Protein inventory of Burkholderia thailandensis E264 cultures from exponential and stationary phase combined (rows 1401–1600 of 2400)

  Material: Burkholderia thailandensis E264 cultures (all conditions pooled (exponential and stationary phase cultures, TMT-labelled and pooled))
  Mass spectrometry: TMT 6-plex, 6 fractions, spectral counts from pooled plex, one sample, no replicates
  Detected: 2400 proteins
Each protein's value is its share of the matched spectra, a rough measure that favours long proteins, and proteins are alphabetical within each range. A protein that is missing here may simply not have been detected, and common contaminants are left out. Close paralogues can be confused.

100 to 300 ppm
Gene name	Accession	Protein name
accB	Q2SZD9	Biotin carboxyl carrier protein of acetyl-CoA carboxylase
aroK	Q2SU71	Shikimate kinase
astA	Q2SXP0	Arginine N-succinyltransferase beta subunit
bioA	Q2T1Q1	Adenosylmethionine-8-amino-7-oxononanoate aminotransferase
BTH_I0089	Q2T2M9	Uncharacterized protein
BTH_I0099	Q2T2E0	Uncharacterized protein
BTH_I0103	Q2T2D6	EcsC family protein
BTH_I0124	Q2T2B6	Transcriptional regulator, LysR family
BTH_I0132	Q2T2A8	16S rRNA m5C967 methyltransferase
BTH_I0139	Q2T2A2	6-carboxy-5,6,7,8-tetrahydropterin synthase
BTH_I0192	Q2T249	Aldehyde dehydrogenase
BTH_I0234	Q2T207	NADH-ubiquinone oxidoreductase, putative
BTH_I0243	Q2T1Z8	Flagellar hook protein FlgE
BTH_I0306	Q2T1T5	LysR family regulatory protein
BTH_I0354	Q2T1N7	Sporulation-related repeat protein
BTH_I0375	Q2T1L6	ABC transporter, periplasmic substrate-binding protein
BTH_I0402	Q2T1I9	Thioredoxin domain-containing protein
BTH_I0482	Q2T1B0	Nucleotide-binding protein BTH_I0482
BTH_I0514	Q2T178	Non-specific serine/threonine protein kinase
BTH_I0563	Q2T129	Transcriptional regulator, TetR family
BTH_I0570	Q2T122	Nitrate reductase associated protein
BTH_I0571	Q2T121	Thioesterase domain protein
BTH_I0582	Q2T110	1-acyl-sn-glycerol-3-phosphate acyltransferase, putative
BTH_I0635	Q2T0V7	Response regulator receiver domain protein
BTH_I0672	Q2T0S1	D-alanyl-D-alanine carboxypeptidase/D-alanyl-D-alanine-endopeptidase
BTH_I0673	Q2T0S0	DNA-binding response regulator
BTH_I0690	Q2T0Q3	Possible solute binding protein of ABC transporter system
BTH_I0718	Q2T0M5	HesA/MoeB/ThiF family protein
BTH_I0733	Q2T0L0	DUF3579 domain-containing protein
BTH_I0750	Q2T0J3	Methyltransf_25 domain-containing protein
BTH_I0751	Q2T0J2	EAL domain protein
BTH_I0760	Q2T0I3	Mulitcopper oxidase domain protein
BTH_I0774	Q2T0G9	Mechanosensitive ion channel family protein
BTH_I0789	Q2T0F4	DUF2278 domain-containing protein
BTH_I0817	Q2T0C6	ATP-sulfurylase small subunit
BTH_I0822	Q2T0C1	Lipopolysaccharide export system permease protein LptF
BTH_I0887	Q2T056	Amino acid ABC transporter, ATP-binding protein
BTH_I0977	Q2SZW8	META domain-containing protein
BTH_I1076	Q2SZM0	Pyrophosphatase, MutT/nudix family
BTH_I1084	Q2SZL2	Phosphotransferase enzyme family protein
BTH_I1088	Q2SZK8	Aromatic aminotransferase
BTH_I1091	Q2SZK5	Zinc carboxypeptidase family
BTH_I1165	Q2SZD7	Thioredoxin family protein, putative
BTH_I1292	Q2SZ10	Glycolate oxidase, subunit GlcD, putative
BTH_I1315	Q2SYY7	HAD-superfamily subfamily IB hydrolase, TIGR01490
BTH_I1316	Q2SYY6	Bac_DnaA domain-containing protein
BTH_I1393	Q2SYR0	EAL domain protein
BTH_I1419	Q2SYN4	Transport-associated domain protein
BTH_I1652	Q2SY10	Lipoprotein
BTH_I1669	Q2SXZ3	Peptidase, M48 family
BTH_I1674	Q2SXY8	Dihydrofolate reductase
BTH_I1679	Q2SXY3	Sigma-54 dependent DNA-binding transcriptional regulator
BTH_I1684	Q2SXX8	Thioesterase family protein
BTH_I1700	Q2SXW4	Glyoxylate reductase
BTH_I1702	Q2SXW2	Acetyltransferase, GNAT family
BTH_I1708	Q2SXV6	Ribosomal large subunit pseudouridine synthase C
BTH_I1757	Q2SXR0	Glycosyl transferase, group 1 family protein
BTH_I1830	Q2SXI7	Uncharacterized protein
BTH_I1848	Q2SXH0	Methyltransferase, FkbM family domain protein
BTH_I1887	Q2SXD2	Lipoprotein releasing system transmembrane protein, putative
BTH_I1925	Q2SX94	Tox-REase-5 domain-containing protein
BTH_I1940	Q2SX79	TPR domain protein
BTH_I1963	Q2SX57	Transketolase, C-terminal subunit
BTH_I2000	Q2SX25	Acyl-CoA-binding protein
BTH_I2063	Q2SWW2	Muramoyltetrapeptide carboxypeptidase
BTH_I2074	Q2SWV1	Transcriptional regulator, LysR family
BTH_I2116	Q2SWR0	Transcriptional regulator, MarR family
BTH_I2131	Q2SWP7	ABC transporter, ATP-binding protein
BTH_I2146	Q2SWN2	Stress-response A/B barrel domain-containing protein
BTH_I2161	Q2SWL7	ATPase AAA-type core domain-containing protein
BTH_I2195	Q2SWI3	Dolichyl-phosphate-mannose-protein mannosyltransferase family protein
BTH_I2200	Q2SWH8	Molybdopterin molybdenumtransferase
BTH_I2225	Q2SWF3	Lipoprotein NlpD, putative
BTH_I2253	Q2SWC5	Pseudouridine synthase
BTH_I2254	Q2SWC4	Purine nucleoside phosphorylase
BTH_I2260	Q2SWB8	Carbohydrate kinase, PfkB family
BTH_I2267	Q2SWB1	ABC transporter, ATP-binding protein
BTH_I2320	Q2SW58	Uncharacterized protein
BTH_I2321	Q2SW57	Protein disulfide isomerase NosL, putative
BTH_I2377	Q2SW01	Methyltransf_25 domain-containing protein
BTH_I2383	Q2SVZ5	Arginine/ornithine antiporter
BTH_I2393	Q2SVY5	FenI protein
BTH_I2540	Q2SVJ2	Type II/IV secretion system protein
BTH_I2609	Q2SVC5	Transcriptional regulator, LuxR family
BTH_I2611	Q2SVC3	Thioesterase family protein
BTH_I2631	Q2SVA3	5'-methylthioadenosine/S-adenosylhomocysteine nucleosidase
BTH_I2642	Q2SV92	Myo-inositol dehydrogenase
BTH_I2666	Q2SV68	NUDIX domain protein
BTH_I2674	Q2SV60	DNA-binding response regulator
BTH_I2707	Q2SV27	Uncharacterized protein
BTH_I2713	Q2SV22	Poly(3-hydroxybutyrate) depolymerase
BTH_I2733	Q2SV02	Helix-turn-helix domain protein, putative
BTH_I2760	Q2SUX7	Histidine phosphatase family protein
BTH_I2778	Q2SUV9	CRS1 / YhbY domain family
BTH_I2801	Q2SUT6	Malonate decarboxylase, beta subunit
BTH_I2807	Q2SUT0	3-hydroxyacyl-CoA dehydrogenase family protein
BTH_I2867	Q2SUM0	AcrB/AcrD/AcrF family protein
BTH_I2869	Q2SUL8	YhfK-like protein
BTH_I2942	Q2SUF0	Methyltranfer_dom domain-containing protein
BTH_I2978	Q2SUB7	GTP cyclohydrolase 1 type 2 homolog
BTH_I3002	Q2SU93	ABC transporter, periplasmic substrate-binding protein
BTH_I3003	Q2SU92	ABC transporter, permease protein
BTH_I3133	Q2STX1	DUF2971 domain-containing protein
BTH_I3146	Q2STV9	Transporter, putative
BTH_I3156	Q2STU9	Pyridoxamine 5'-phosphate oxidase family
BTH_I3242	Q2STL3	TIR domain-containing protein
BTH_I3244	Q2STL1	Mutator family transposase
BTH_I3279	Q2STH8	Mutator family transposase
BTH_I3286	Q2STH1	Membrane protein, putative
BTH_I3341	Q2STB6	SET domain protein
BTH_II0013	Q2T9D4	D-malate dehydrogenase [decarboxylating]
BTH_II0049	Q2T998	3-oxoadipate enol-lactone hydrolase/4-carboxymuconolactone decarboxylase
BTH_II0061	Q2T986	DUF1269 domain-containing protein
BTH_II0204	Q2T8U3	Peptide synthetase, putative
BTH_II0362	Q2T8D7	Succinate dehydrogenase iron-sulfur subunit
BTH_II0546	Q2T7V3	Capsular polysaccharide biosynthesis/export periplasmic protein
BTH_II0562	Q2T7T7	BarD
BTH_II0566	Q2T7T3	Demethylmenaquinone methyltransferase
BTH_II0593	Q2T7Q6	Molybdenum ABC transporter, periplasmic molybdate-binding protein
BTH_II0604	Q2T7P5	Cytokinin riboside 5'-monophosphate phosphoribohydrolase
BTH_II0617	Q2T7N2	NAD(P)/FAD-dependent oxidoreductase
BTH_II0643	Q2T7K7	Spermidine/putrescine ABC transporter, periplasmic spermidine/putrescine-binding protein
BTH_II0660	Q2T7J0	Succinate dehydrogenase cytochrome b556 subunit
BTH_II0664	Q2T7I6	FAD assembly factor SdhE
BTH_II0881	Q2T6X1	Copper-containing nitrite reductase
BTH_II0904	Q2T6U8	Histidine kinase
BTH_II0909	Q2T6U3	Acetyltransferase, GNAT family
BTH_II0953	Q2T6P9	DUF2827 domain-containing protein
BTH_II0990	Q2T6L2	UPF0502 protein BTH_II0990
BTH_II1016	Q2T6I6	Gp42
BTH_II1024	Q2T6H8	Gp52
BTH_II1121	Q2T681	Uncharacterized protein
BTH_II1237	Q2T5W6	Thiotemplate mechanism natural product synthetase
BTH_II1265	Q2T5T8	Hydrogenase-3, subunit E
BTH_II1317	Q2T5N6	GYD domain-containing protein
BTH_II1323	Q2T5N0	ProP effector
BTH_II1324	Q2T5M9	H-NS histone family protein
BTH_II1555	Q2T4Z9	Chain a, crystal structure of nucleoside hydrolase from leishmania major
BTH_II1572	Q2T4Y2	DUF1488 domain-containing protein
BTH_II1633	Q2T4S2	Transcriptional regulator, LysR family, putative
BTH_II1698	Q2T4K7	Enoyl-[acyl-carrier-protein] reductase
BTH_II1703	Q2T4K2	Uncharacterized domain protein
BTH_II1739	Q2T4G6	DNA-binding response regulator
BTH_II1769	Q2T4D6	Glyoxalase family protein
BTH_II1793	Q2T4B2	Outer membrane efflux protein
BTH_II1935	Q2T3X0	Acetyl-CoA synthetase, putative
BTH_II1942	Q2T3W3	Aldehyde dehydrogenase family protein
BTH_II1994	Q2T3R1	LysM domain protein
BTH_II1998	Q2T3Q7	Unnamed protein product
BTH_II2026	Q2T3N0	Biopolymer transport protein, ExbD/TolR family
BTH_II2079	Q2T3I2	Iron-sulfur cluster binding protein
BTH_II2091	Q2T3H0	Adenosylmethionine-8-amino-7-oxononanoate aminotransferase, putative
BTH_II2181	Q2T380	Radical SAM domain protein
BTH_II2200	Q2T361	Ureidoglycolase
BTH_II2249	Q2T312	Glutamate-1-semialdehyde aminotransferase
cdd	Q2T886	Cytidine deaminase
cobO	Q2SVW7	Corrinoid adenosyltransferase
cobQ	Q2T099	Cobyric acid synthase
erpA	Q2SZ67	Putative iron-sulfur cluster insertion protein ErpA
fliA	Q2STT9	RNA polymerase sigma factor FliA
gloB	Q2SUU9	Hydroxyacylglutathione hydrolase
groEL2	Q2T3W7	Chaperonin GroEL 2
groL-2	Q2T6T6	60 kDa chaperonin
hemN-1	Q2SYE4	Coproporphyrinogen-III oxidase
hscB	Q2SXE1	Co-chaperone protein HscB homolog
infA	Q2SU48	Translation initiation factor IF-1
iscA	Q2SXE2	Iron-binding protein IscA
iscU	Q2SXE3	Iron-sulfur cluster assembly scaffold protein IscU
kdsB	Q2T0K3	3-deoxy-manno-octulosonate cytidylyltransferase
kup	Q2SWD1	Probable potassium transport system protein Kup
lgt	Q2T0B4	Phosphatidylglycerol--prolipoprotein diacylglyceryl transferase
lolB	Q2T1B5	Outer-membrane lipoprotein LolB
lpxB	Q2SWY5	Lipid-A-disaccharide synthase
lpxC	Q2SZH6	UDP-3-O-acyl-N-acetylglucosamine deacetylase
mgsA	Q2SZS7	Methylglyoxal synthase
moaD	Q2SWH7	Molybdopterin converting factor, subunit 1
ntrC	Q2SXH2	DNA-binding transcriptional regulator NtrC
nuoA	Q2SZN5	NADH-quinone oxidoreductase subunit A
petA	Q2SUB8	Ubiquinol-cytochrome c reductase iron-sulfur subunit
phoU	Q2SUW8	Phosphate-specific transport system accessory protein PhoU
priA	Q2STF4	Primosomal protein N'
prmB	Q2SX12	50S ribosomal protein L3 glutamine methyltransferase
pth	Q2T1B9	Peptidyl-tRNA hydrolase
ptsN	Q2T1A8	PTS IIA-like nitrogen-regulatory protein PtsN
purK	Q2T0S5	N5-carboxyaminoimidazole ribonucleotide synthase
queA	Q2SZ23	S-adenosylmethionine:tRNA ribosyltransferase-isomerase
recG	Q2SZ22	ATP-dependent DNA helicase RecG
rimP	Q2SVG6	Ribosome maturation factor RimP
rnhA	Q2SUU7	Ribonuclease H
rph	Q2SY74	Ribonuclease PH
rplX	Q2SU38	Large ribosomal subunit protein uL24
rsmA	Q2T114	Ribosomal RNA small subunit methyltransferase A
tam	Q2SV61	Trans-aconitate 2-methyltransferase
tkrA	Q2SW80	2-ketogluconate reductase
trmJ	Q2SX84	tRNA (cytidine/uridine-2'-O-)-methyltransferase TrmJ
trpF	Q2T7H2	N-(5'-phosphoribosyl)anthranilate isomerase
truB	Q2SVH0	tRNA pseudouridine synthase B
tsaD	Q2T7N3	tRNA N6-adenosine threonylcarbamoyltransferase
ubiX	Q2SUF9	Flavin prenyltransferase UbiX
ugpC	Q2SU77	sn-glycerol-3-phosphate import ATP-binding protein UgpC